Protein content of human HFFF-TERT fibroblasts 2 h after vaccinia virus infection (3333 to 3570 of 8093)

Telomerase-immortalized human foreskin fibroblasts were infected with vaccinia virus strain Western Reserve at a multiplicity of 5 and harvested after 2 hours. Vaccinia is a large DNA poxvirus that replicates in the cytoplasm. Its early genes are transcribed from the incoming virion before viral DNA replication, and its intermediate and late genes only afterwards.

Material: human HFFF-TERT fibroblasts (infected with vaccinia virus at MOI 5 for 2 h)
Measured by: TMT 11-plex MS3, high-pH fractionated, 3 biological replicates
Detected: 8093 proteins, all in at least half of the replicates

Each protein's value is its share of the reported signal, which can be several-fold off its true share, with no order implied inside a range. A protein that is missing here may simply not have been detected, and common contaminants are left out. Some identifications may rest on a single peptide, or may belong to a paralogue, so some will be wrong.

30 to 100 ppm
Palmitoyl-protein thioesterase ABHD10, mitochondrial (ABHD10) [Q9NUJ1]
Abl interactor 2 (ABI2) [Q9NYB9]
Acyl-CoA-binding domain-containing protein 5 (ACBD5) [Q5T8D3]
Beta-actin-like protein 2 (ACTBL2) [Q562R1]
A disintegrin and metalloproteinase with thrombospondin motifs 1 (ADAMTS1) [Q9UHI8]
RAC-gamma serine/threonine-protein kinase (AKT3) [Q9Y243]
Aldehyde dehydrogenase family 3 member A2 (ALDH3A2) [P51648]
Chitobiosyldiphosphodolichol beta-mannosyltransferase (ALG1) [Q9BT22]
Angiomotin-like protein 2 (AMOTL2) [Q9Y2J4]
Annexin A3 (ANXA3) [P12429]
Cotranscriptional regulator ARB2A (ARB2A) [Q8WUF8]
Rho GDP-dissociation inhibitor 2 (ARHGDIB) [P52566]
AT-rich interactive domain-containing protein 2 (ARID2) [Q68CP9]
Protein ARK2N (ARK2N) [Q96B23]
Argininosuccinate lyase (ASL) [P04424]
Basal cell adhesion molecule (BCAM) [P50895]
BMP-2-inducible protein kinase (BMP2K) [Q9NSY1]
Bromodomain-containing protein 3 (BRD3) [Q15059]
Bromodomain-containing protein 8 (BRD8) [Q9H0E9]
BSD domain-containing protein 1 (BSDC1) [Q9NW68]
Butyrophilin subfamily 2 member A1 (BTN2A1) [Q7KYR7]
Mitotic checkpoint serine/threonine-protein kinase BUB1 beta (BUB1B) [O60566]
UPF0696 protein C11orf68 (C11orf68) [Q9H3H3]
Calcium/calmodulin-dependent protein kinase type II subunit gamma (CAMK2G) [Q13555]
Calcium-regulated heat-stable protein 1 (CARHSP1) [Q9Y2V2]
Caspase-1 (CASP1) [P29466]
Caspase-2 (CASP2) [P42575]
Coiled-coil domain-containing protein 50 (CCDC50) [Q8IVM0]
Cell surface hyaluronidase CEMIP2 (CEMIP2) [Q9UHN6]
Major centromere autoantigen B (CENPB) [P07199]
Centromere-associated protein E (CENPE) [Q02224]
Centrin-2 (CETN2) [P41208]
Charged multivesicular body protein 7 (CHMP7) [Q8WUX9]
Consortin (CNST) [Q6PJW8]
COMM domain-containing protein 4 (COMMD4) [Q9H0A8]
COMM domain-containing protein 9 (COMMD9) [Q9P000]
COP9 signalosome complex subunit 6 (COPS6) [Q7L5N1]
COP9 signalosome complex subunit 7a (COPS7A) [Q9UBW8]
Protein disulfide isomerase CRELD1 (CRELD1) [Q96HD1]
Cleavage stimulation factor subunit 2 (CSTF2) [P33240]
CXXC motif containing zinc binding protein (CZIB) [Q9NWV4]
C-myc promoter-binding protein (DENND4A) [Q7Z401]
Deoxyhypusine synthase (DHPS) [P49366]
Putative dehydrogenase/reductase SDR family member 4-like 1 (DHRS4L1) [P0CG22]
Rho GTPase-activating protein 7 (DLC1) [Q96QB1]
Dystrophin (DMD) [P11532]
Dynein axonemal assembly factor 10 (DNAAF10) [Q96MX6]
DnaJ homolog subfamily A member 3, mitochondrial (DNAJA3) [Q96EY1]
DnaJ homolog subfamily C member 16 (DNAJC16) [Q9Y2G8]
tRNA-dihydrouridine(47) synthase [NAD(P)(+)]-like (DUS3L) [Q96G46]
Eukaryotic translation elongation factor 1 epsilon-1 (EEF1E1) [O43324]
Ephrin-B2 (EFNB2) [P52799]
ER membrane protein complex subunit 3 (EMC3) [Q9P0I2]
Endonuclease domain-containing 1 protein (ENDOD1) [O94919]
Enolase-phosphatase E1 (ENOPH1) [Q9UHY7]
Epsin-1 (EPN1) [Q9Y6I3]
DNA excision repair protein ERCC-6 (ERCC6) [Q03468]
Electron transfer flavoprotein-ubiquinone oxidoreductase, mitochondrial (ETFDH) [Q16134]
Exosome complex component CSL4 (EXOSC1) [Q9Y3B2]
Protein FAM107B (FAM107B) [Q9H098]
Constitutive coactivator of PPAR-gamma-like protein 2 (FAM120C) [Q9NX05]
Fanconi anemia group I protein (FANCI) [Q9NVI1]
Fatty acyl-CoA reductase 1 (FAR1) [Q8WVX9]
F-box only protein 22 (FBXO22) [Q8NEZ5]
F-BAR and double SH3 domains protein 2 (FCHSD2) [O94868]
Ketosamine-3-kinase (FN3KRP) [Q9HA64]
Focadhesin (FOCAD) [Q5VW36]
UAP56-interacting factor (FYTTD1) [Q96QD9]
H/ACA ribonucleoprotein complex subunit 1 (GAR1) [Q9NY12]
GDP-L-fucose synthase (GFUS) [Q13630]
Glycolipid transfer protein (GLTP) [Q9NZD2]
Glutamine synthetase (GLUL) [P15104]
Golgi membrane protein 1 (GOLM1) [Q8NBJ4]
Golgi SNAP receptor complex member 2 (GOSR2) [O14653]
G protein-regulated inducer of neurite outgrowth 1 (GPRIN1) [Q7Z2K8]
Host cell factor 2 (HCFC2) [Q9Y5Z7]
E3 ubiquitin-protein ligase HERC2 (HERC2) [O95714]
3-hydroxyisobutyrate dehydrogenase, mitochondrial (HIBADH) [P31937]
Heme oxygenase 1 (HMOX1) [P09601]
Histone PARylation factor 1 (HPF1) [Q9NWY4]
HCLS1-binding protein 3 (HS1BP3) [Q53T59]
Estradiol 17-beta-dehydrogenase 11 (HSD17B11) [Q8NBQ5]
Heat shock 70 kDa protein 12A (HSPA12A) [O43301]
Isoamyl acetate-hydrolyzing esterase 1 homolog (IAH1) [Q2TAA2]
Inositol polyphosphate 4-phosphatase type II (INPP4B) [O15327]
Integrator complex subunit 6 (INTS6) [Q9UL03]
Importin-8 (IPO8) [O15397]
Inositol 1,4,5-triphosphate receptor associated 1 (IRAG1) [Q9Y6F6]
Inositol 1,4,5-trisphosphate-gated calcium channel ITPR1 (ITPR1) [Q14643]
Inositol 1,4,5-trisphosphate receptor-interacting protein (ITPRIP) [Q8IWB1]
Calcium-activated potassium channel subunit alpha-1 (KCNMA1) [Q12791]
Lysosome-associated membrane glycoprotein 2 (LAMP2) [P13473]
Ragulator complex protein LAMTOR1 (LAMTOR1) [Q6IAA8]
Leucine carboxyl methyltransferase 1 (LCMT1) [Q9UIC8]
Volume-regulated anion channel subunit LRRC8A (LRRC8A) [Q8IWT6]
Protein LSM12 (LSM12) [Q3MHD2]
U6 snRNA-associated Sm-like protein LSm4 (LSM4) [Q9Y4Z0]
U6 snRNA-associated Sm-like protein LSm6 (LSM6) [P62312]
Latexin (LXN) [Q9BS40]
Tyrosine-protein kinase Lyn (LYN) [P07948]
Putative nucleotidyltransferase MAB21L1 (MAB21L1) [Q13394]
Macoilin (MACO1) [Q8N5G2]
MAP kinase-activating death domain protein (MADD) [Q8WXG6]
Membrane-associated guanylate kinase, WW and PDZ domain-containing protein 1 (MAGI1) [Q96QZ7]
Lysosomal alpha-mannosidase (MAN2B1) [O00754]
Mitogen-activated protein kinase kinase kinase kinase 3 (MAP4K3) [Q8IVH8]
Mannan-binding lectin serine protease 1 (MASP1) [P48740]
Serine/threonine-protein kinase greatwall (MASTL) [Q96GX5]
Methylcrotonoyl-CoA carboxylase beta chain, mitochondrial (MCCC2) [Q9HCC0]
Mediator of RNA polymerase II transcription subunit 17 (MED17) [Q9NVC6]
Mitofusin-1 (MFN1) [Q8IWA4]
E3 ubiquitin-protein ligase MIB1 (MIB1) [Q86YT6]
Mesoderm induction early response protein 1 (MIER1) [Q8N108]
GATOR2 complex protein MIOS (MIOS) [Q9NXC5]
Protein MIX23 (MIX23) [Q4VC31]
MOB-like protein phocein (MOB4) [Q9Y3A3]
Large ribosomal subunit protein uL1m (MRPL1) [Q9BYD6]
Large ribosomal subunit protein uL2m (MRPL2) [Q5T653]
Large ribosomal subunit protein uL30m (MRPL30) [Q8TCC3]
Large ribosomal subunit protein mL37 (MRPL37) [Q9BZE1]
Small ribosomal subunit protein mS23 (MRPS23) [Q9Y3D9]
Small ribosomal subunit protein mS26 (MRPS26) [Q9BYN8]
Small ribosomal subunit protein bS6m (MRPS6) [P82932]
Small ribosomal subunit protein uS7m (MRPS7) [Q9Y2R9]
5-formyltetrahydrofolate cyclo-ligase (MTHFS) [P49914]
Metaxin-1 (MTX1) [Q13505]
Nuclear cap-binding protein subunit 2 (NCBP2) [P52298]
NADH dehydrogenase [ubiquinone] 1 beta subcomplex subunit 8, mitochondrial (NDUFB8) [O95169]
NADH dehydrogenase [ubiquinone] iron-sulfur protein 3, mitochondrial (NDUFS3) [O75489]
NADH dehydrogenase [ubiquinone] iron-sulfur protein 8, mitochondrial (NDUFS8) [O00217]
Neuronal growth regulator 1 (NEGR1) [Q7Z3B1]
Serine/threonine-protein kinase Nek1 (NEK1) [Q96PY6]
Negative elongation factor A (NELFA) [Q9H3P2]
Neudesin (NENF) [Q9UMX5]
Protein NipSnap homolog 1 (NIPSNAP1) [Q9BPW8]
Notchless protein homolog 1 (NLE1) [Q9NVX2]
N-myc-interactor (NMI) [Q13287]
Nucleolar protein 6 (NOL6) [Q9H6R4]
Protein FAN (NSMAF) [Q92636]
Cancer-related nucleoside-triphosphatase (NTPCR) [Q9BSD7]
Nucleoporin p58/p45 (NUP58) [Q9BVL2]
2'-5'-oligoadenylate synthase 3 (OAS3) [Q9Y6K5]
Protein odr-4 homolog (ODR4) [Q5SWX8]
Poly(rC)-binding protein 4 (PCBP4) [P57723]
Protocadherin-18 (PCDH18) [Q9HCL0]
Ethanolamine-phosphate cytidylyltransferase (PCYT2) [Q99447]
Phosducin-like protein 3 (PDCL3) [Q9H2J4]
[Pyruvate dehydrogenase [acetyl-transferring]]-phosphatase 1, mitochondrial (PDP1) [Q9P0J1]
Phosphorylase b kinase regulatory subunit beta (PHKB) [Q93100]
GPI-anchor transamidase component PIGT (PIGT) [Q969N2]
GDP-fucose protein O-fucosyltransferase 2 (POFUT2) [Q9Y2G5]
DNA polymerase delta subunit 3 (POLD3) [Q15054]
Polymerase delta-interacting protein 2 (POLDIP2) [Q9Y2S7]
DNA-directed RNA polymerase I subunit RPA49 (POLR1E) [Q9GZS1]
Serine/threonine-protein phosphatase 2B catalytic subunit beta isoform (PPP3CB) [P16298]
Palmitoyl-protein thioesterase 1 (PPT1) [P50897]
Inactive tyrosine-protein kinase PRAG1 (PRAG1) [Q86YV5]
Proline-rich protein PRCC (PRCC) [Q92733]
Phosphoribosyl pyrophosphate synthase-associated protein 2 (PRPSAP2) [O60256]
Peptidyl-tRNA hydrolase 2, mitochondrial (PTRH2) [Q9Y3E5]
Transcriptional regulator protein Pur-beta (PURB) [Q96QR8]
Periodic tryptophan protein 2 homolog (PWP2) [Q15269]
Rab GTPase-activating protein 1-like (RABGAP1L) [Q5R372]
E3 ubiquitin-protein ligase RAD18 (RAD18) [Q9NS91]
RAF proto-oncogene serine/threonine-protein kinase (RAF1) [P04049]
Ras-related protein Ral-A (RALA) [P11233]
Ribonucleoprotein PTB-binding 1 (RAVER1) [Q8IY67]
Histone-binding protein RBBP4 (RBBP4) [Q09028]
RNA binding protein fox-1 homolog 2 (RBFOX2) [O43251]
RNA-binding protein 34 (RBM34) [P42696]
RNA-binding protein 42 (RBM42) [Q9BTD8]
Receptor expression-enhancing protein 3 (REEP3) [Q6NUK4]
All-trans-retinol 13,14-reductase (RETSAT) [Q6NUM9]
RNA exonuclease 4 (REXO4) [Q9GZR2]
Mitochondrial Rho GTPase 2 (RHOT2) [Q8IXI1]
Replication protein A 14 kDa subunit (RPA3) [P35244]
Ribonuclease P protein subunit p30 (RPP30) [P78346]
Protein strawberry notch homolog 1 (SBNO1) [A3KN83]
Stromal cell-derived factor 2 (SDF2) [Q99470]
Selenide, water dikinase 1 (SEPHS1) [P49903]
Paired amphipathic helix protein Sin3b (SIN3B) [O75182]
Signal-induced proliferation-associated protein 1 (SIPA1) [Q96FS4]
Monocarboxylate transporter 1 (SLC16A1) [P53985]
Slit homolog 3 protein (SLIT3) [O75094]
SWI/SNF-related matrix-associated actin-dependent regulator of chromatin subfamily A member 2 (SMARCA2) [P51531]
Survival of motor neuron-related-splicing factor 30 (SMNDC1) [O75940]
Sorting nexin-29 (SNX29) [Q8TEQ0]
Sorting nexin-8 (SNX8) [Q9Y5X2]
Protein Spindly (SPDL1) [Q96EA4]
Starch-binding domain-containing protein 1 (STBD1) [O95210]
Inactive C-alpha-formylglycine-generating enzyme 2 (SUMF2) [Q8NBJ7]
Small ubiquitin-related modifier 1 (SUMO1) [P63165]
Translational activator of cytochrome c oxidase 1 (TACO1) [Q9BSH4]
Transcription initiation factor TFIID subunit 4 (TAF4) [O00268]
Serine/threonine-protein kinase TAO2 (TAOK2) [Q9UL54]
Antigen peptide transporter 1 (TAP1) [Q03518]
Protein TASOR 2 (TASOR2) [Q5VWN6]
Tax1-binding protein 3 (TAX1BP3) [O14907]
Tubulin-specific chaperone C (TBCC) [Q15814]
Serine/threonine-protein kinase TBK1 (TBK1) [Q9UHD2]
Tyrosyl-DNA phosphodiesterase 1 (TDP1) [Q9NUW8]
Tissue factor pathway inhibitor 2 (TFPI2) [P48307]
THO complex subunit 3 (THOC3) [Q96J01]
THO complex subunit 7 (THOC7) [Q6I9Y2]
Metalloproteinase inhibitor 2 (TIMP2) [P16035]
Tight junction-associated protein 1 (TJAP1) [Q5JTD0]
Triokinase/FMN cyclase (TKFC) [Q3LXA3]
Transducin-like enhancer protein 4 (TLE4) [Q04727]
Transmembrane 9 superfamily member 2 (TM9SF2) [Q99805]
Trinucleotide repeat-containing gene 6A protein (TNRC6A) [Q8NDV7]
Target of Myb1 membrane trafficking protein (TOM1) [O60784]
Mitochondrial import receptor subunit TOM22 homolog (TOMM22) [Q9NS69]
Mitochondrial import receptor subunit TOM5 homolog (TOMM5) [Q8N4H5]
Torsin-1A (TOR1A) [O14656]
Quinone oxidoreductase PIG3 (TP53I3) [Q53FA7]
Trafficking protein particle complex subunit 12 (TRAPPC12) [Q8WVT3]
tRNA (guanine(27)-N(2))-dimethyltransferase (TRMT1L) [Q7Z2T5]
Tetratricopeptide repeat protein 28 (TTC28) [Q96AY4]
Thioredoxin domain-containing protein 17 (TXNDC17) [Q9BRA2]
Ubiquitin-associated protein 2 (UBAP2) [Q5T6F2]
Ubiquitin-conjugating enzyme E2 variant 2 (UBE2V2) [Q15819]
Ubiquitin-like protein 5 (UBL5) [Q9BZL1]
E3 ubiquitin-protein ligase UBR3 (UBR3) [Q6ZT12]
Ubiquitin-fold modifier-conjugating enzyme 1 (UFC1) [Q9Y3C8]
Uridine phosphorylase 1 (UPP1) [Q16831]
Up-regulator of cell proliferation (URGCP) [Q8TCY9]
Ubiquitin carboxyl-terminal hydrolase 28 (USP28) [Q96RU2]
Ubiquitin carboxyl-terminal hydrolase 34 (USP34) [Q70CQ2]
Probable U3 small nucleolar RNA-associated protein 11 (UTP11) [Q9Y3A2]
Protein virilizer homolog (VIRMA) [Q69YN4]
Serine/threonine-protein kinase VRK1 (VRK1) [Q99986]
WASH complex subunit 3 (WASHC3) [Q9Y3C0]
WW domain-binding protein 4 (WBP4) [O75554]
Methylosome protein WDR77 (WDR77) [Q9BQA1]
Splicing factor YJU2 (YJU2) [Q9BW85]
YTH domain-containing protein 1 (YTHDC1) [Q96MU7]
Zinc finger E-box-binding homeobox 2 (ZEB2) [O60315]
Box C/D snoRNA protein 1 (ZNHIT6) [Q9NWK9]